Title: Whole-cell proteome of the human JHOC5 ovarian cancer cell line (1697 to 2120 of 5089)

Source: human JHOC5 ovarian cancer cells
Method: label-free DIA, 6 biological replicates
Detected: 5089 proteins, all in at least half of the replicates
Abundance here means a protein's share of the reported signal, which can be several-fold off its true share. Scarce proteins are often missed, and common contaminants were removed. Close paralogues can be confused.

rank,gene,share (ppm)
1697,HK1,89
1698,DPM1,89
1699,LRRN4,89
1700,TXLNA,89
1701,USP11,89
1702,ATP6V1C1,89
1703,EXOSC9,89
1704,CCAR1,89
1705,METAP1,88
1706,CHMP5,88
1707,WDR70,88
1708,CHMP3,88
1709,POLD2,88
1710,MRPL28,88
1711,MFN1,88
1712,MRPL22,88
1713,LIG1,88
1714,ERI1,88
1715,MRPL38,88
1716,LACTB2,88
1717,DPH5,88
1718,THBS1,88
1719,MTHFD2,88
1720,PUS7,87
1721,HARS2,87
1722,MRPL10,87
1723,MRPS28,87
1724,ACSL1,87
1725,TTC4,87
1726,TRIP6,87
1727,BASP1,87
1728,RAD50,87
1729,GGCT,87
1730,MRPL49,87
1731,ACACA,87
1732,CPD,87
1733,PYCR1,87
1734,MRPL27,87
1735,FLII,87
1736,TBL1XR1,87
1737,CZIB,87
1738,PPT1,87
1739,CNOT10,87
1740,KIF16B,87
1741,DKC1,86
1742,PEX14,86
1743,NUP205,86
1744,PAK1,86
1745,PPIG,86
1746,IGF2R,86
1747,MOV10,86
1748,CA2,86
1749,UQCRQ,86
1750,PAK1IP1,86
1751,RRAGC,86
1752,SMPD4,86
1753,IER3IP1,86
1754,ROMO1,86
1755,RBBP7,86
1756,CARMIL1,85
1757,NUDT3,85
1758,CWF19L1,85
1759,MLKL,85
1760,CUL2,85
1761,SNX9,85
1762,MRPL9,85
1763,SRXN1,85
1764,STK26,85
1765,MRPS2,85
1766,CIAO1,84
1767,CTSA,84
1768,SMC4,84
1769,CCDC9,84
1770,SF3B4,84
1771,AKR7A2,84
1772,SH3BGRL,84
1773,NECAP1,84
1774,UTP18,84
1775,ABI1,84
1776,PTPA,84
1777,NDUFS8,84
1778,TBC1D15,84
1779,TECR,84
1780,AFG3L2,84
1781,PNPT1,84
1782,GPHN,83
1783,GMPPB,83
1784,MYO1E,83
1785,CSTF1,83
1786,HYPK,83
1787,PRKCI,83
1788,RBM4,83
1789,HLA-B,83
1790,EMC4,83
1791,TYMS,83
1792,CPSF2,83
1793,SMARCB1,83
1794,TAP1,83
1795,UAP1,83
1796,PEA15,83
1797,MVD,83
1798,DHX30,83
1799,RNPS1,83
1800,STX4,83
1801,GPX8,83
1802,TPM4,82
1803,EBNA1BP2,82
1804,H1-10,82
1805,RHEB,82
1806,RHOF,82
1807,TSNAX,82
1808,UBE2S,82
1809,DYNLRB1,82
1810,DNAAF5,82
1811,RFC3,82
1812,HGH1,82
1813,TNIK,82
1814,GALK1,82
1815,NUMA1,82
1816,MORF4L2,82
1817,PON2,82
1818,NUP153,82
1819,CUL1,82
1820,MRPL3,82
1821,DNAJB11,82
1822,RP2,81
1823,RRP15,81
1824,NDUFB8,81
1825,PUS1,81
1826,CSK,81
1827,NCBP2,81
1828,NDUFA12,81
1829,ECHS1,81
1830,ARHGAP5,81
1831,NUP88,81
1832,CD9,81
1833,SNAP29,81
1834,EIF2B5,81
1835,GNL2,81
1836,NUP54,81
1837,CARHSP1,81
1838,SRP54,81
1839,NOC2L,81
1840,TSG101,81
1841,ENSA,80
1842,RSU1,80
1843,CSRP2,80
1844,DOCK7,80
1845,CMAS,80
1846,BRAT1,80
1847,ATP6V1H,80
1848,UBXN4,80
1849,MTHFD1L,80
1850,IWS1,80
1851,OSBP,80
1852,PAIP1,80
1853,PDPR,80
1854,PPP4R1,80
1855,UBE4A,80
1856,MIX23,80
1857,VEZT,80
1858,CHMP4A,79
1859,STRN3,79
1860,PDXDC1,79
1861,SUPT4H1,79
1862,NDUFA13,79
1863,KIF2A,79
1864,FOXK1,79
1865,STEAP4,79
1866,SMC2,79
1867,YES1,79
1868,SURF4,79
1869,LSM12,79
1870,DCTN3,79
1871,CDC23,78
1872,LAS1L,78
1873,MTR,78
1874,SRP19,78
1875,VCAN,78
1876,PLEKHA6,78
1877,PREP,78
1878,PUM3,78
1879,SERPINE2,78
1880,TM9SF2,78
1881,RIOX2,78
1882,GPX1,78
1883,PITPNB,78
1884,NSUN5,78
1885,VMP1,78
1886,VPS51,78
1887,ATP6V0A1,77
1888,MBNL1,77
1889,MSH2,77
1890,RAB13,77
1891,SF3A2,77
1892,BCCIP,77
1893,FXN,77
1894,TAOK3,77
1895,ALG5,77
1896,MRPL55,77
1897,CD2BP2,77
1898,ITGAV,77
1899,PPP6R3,77
1900,FARSA,77
1901,RBM25,77
1902,PCBD2,77
1903,ADAR,77
1904,AAK1,77
1905,ABCF2,77
1906,DNAJC2,77
1907,VAMP8,77
1908,HOOK1,77
1909,ERG28,77
1910,PPCS,77
1911,PRKACA/PRKACB,77
1912,MMGT1,77
1913,WBP11,77
1914,PPIH,77
1915,CTNNA2/CTNNA1,76
1916,NUDCD2,76
1917,GOLGB1,76
1918,DHX16,76
1919,PITRM1,76
1920,ALDH16A1,76
1921,DNPH1,76
1922,NUP98,76
1923,POLD1,76
1924,ZFR,76
1925,GSTK1,76
1926,TBL3,76
1927,RBM10,76
1928,SEPTIN11,76
1929,YIF1A,76
1930,HKDC1,76
1931,AP3B1,76
1932,DNAJC9,76
1933,ASPSCR1,76
1934,LPCAT3,76
1935,PYGL,76
1936,GNAI2,76
1937,RAB4A,76
1938,TRA2B,76
1939,SRPK1,75
1940,RBMS1,75
1941,MAP7D1,75
1942,SEC24C,75
1943,USP48,75
1944,TMEM126A,75
1945,MIEN1,75
1946,NCLN,75
1947,XPNPEP3,75
1948,SNX1,75
1949,XPNPEP1,75
1950,ROCK2,75
1951,AGFG1,75
1952,SLC30A1,75
1953,CDKAL1,75
1954,ACAD9,74
1955,POLR1B,74
1956,SNX5,74
1957,ATAD1,74
1958,UTP20,74
1959,SORBS3,74
1960,MOGS,74
1961,LAMTOR5,74
1962,PDXP,74
1963,SUCLA2,74
1964,TTYH3,74
1965,PTCD3,74
1966,MAGED2,74
1967,LSM6,74
1968,CHLSN,74
1969,PRPF3,74
1970,DPP3,74
1971,RPS6KA3,73
1972,BAIAP2L1,73
1973,LSS,73
1974,MRPS7,73
1975,LUZP1,73
1976,ETFA,73
1977,CEBPZ,73
1978,IQGAP2,73
1979,RRAS2,73
1980,RRS1,73
1981,ADPGK,73
1982,STRN4,73
1983,PEF1,73
1984,INF2,73
1985,SPP1,73
1986,MRPL13,73
1987,SNX4,73
1988,CYB5R1,73
1989,MCRIP1,73
1990,STX17,73
1991,MGST3,73
1992,ACBD3,73
1993,ALDH1B1,73
1994,CARS2,72
1995,GTF3C1,72
1996,RNASET2,72
1997,MTAP,72
1998,SMC3,72
1999,CYRIA,72
2000,UBA3,72
2001,GIPC1,72
2002,SH3KBP1,72
2003,PLCB4,72
2004,STX12,72
2005,ECHDC1,72
2006,MDN1,72
2007,MSH6,72
2008,SUMF2,72
2009,STEAP3,72
2010,TK1,72
2011,NDUFA11,72
2012,NME3,72
2013,SNRPGP15/SNRPG,72
2014,OSBP2,72
2015,GPKOW,71
2016,IPO8,71
2017,FUBP3,71
2018,NDUFAF3,71
2019,PLXNB2,71
2020,GNAQ,71
2021,CDC73,71
2022,TXLNG,71
2023,MAGT1,71
2024,VPS16,71
2025,NIFK,71
2026,KIF4A,71
2027,KIF11,71
2028,NOP53,71
2029,RAI14,71
2030,VPS4A,71
2031,ARHGEF2,71
2032,PPP6C,71
2033,TMED2,71
2034,SNF8,71
2035,DNAJC19,70
2036,NUP188,70
2037,PTRHD1,70
2038,CDK11B/CDK11A,70
2039,HCK,70
2040,UNC119B,70
2041,PRPF31,70
2042,HTATSF1,70
2043,ARFGAP2,70
2044,PDIA5,70
2045,B2M,70
2046,TBCC,70
2047,OSGEP,70
2048,FXR1,70
2049,GINS4,70
2050,CARM1,69
2051,CDK2,69
2052,PAAF1,69
2053,CASP8,69
2054,RAB10,69
2055,SEC62,69
2056,IDH3B,69
2057,POLDIP2,69
2058,NDUFAF4,69
2059,GATC,69
2060,PIN4,69
2061,MRPS6,69
2062,ATP6V1G1,69
2063,FLAD1,69
2064,CTR9,68
2065,CHD4,68
2066,TIMM44,68
2067,CRK,68
2068,MAP1B,68
2069,RASSF8,68
2070,PCYT1A,68
2071,MYH14,68
2072,GORASP2,68
2073,HEBP2,68
2074,HACD2,68
2075,NUP133,68
2076,PAPSS1,68
2077,STAU2,68
2078,GOPC,68
2079,SLC25A22,68
2080,RANBP2,68
2081,AP3D1,68
2082,PITHD1,68
2083,WDR11,67
2084,ALDH3A2,67
2085,RAB3GAP2,67
2086,FKBP14,67
2087,ARID2,67
2088,MFN2,67
2089,TFAM,67
2090,ILK,67
2091,FLOT2,67
2092,SH3GL1,67
2093,PTDSS1,67
2094,GAPVD1,67
2095,HSDL2,67
2096,UBA5,67
2097,ARPP19,67
2098,GET4,67
2099,DDX56,67
2100,GMPPA,67
2101,PRKAG1,67
2102,P4HA2,67
2103,HAGH,67
2104,TRMT10C,67
2105,GALNT7,67
2106,NNT,66
2107,SLC44A1,66
2108,METTL1,66
2109,NMD3,66
2110,PABPN1,66
2111,GTF2F1,66
2112,RAB32,66
2113,PRAF2,66
2114,SMNDC1,66
2115,NME7,66
2116,SERPINB1,66
2117,SPINT2,66
2118,ANKRD17/ANKHD1,66
2119,DDI2,66
2120,COPE,66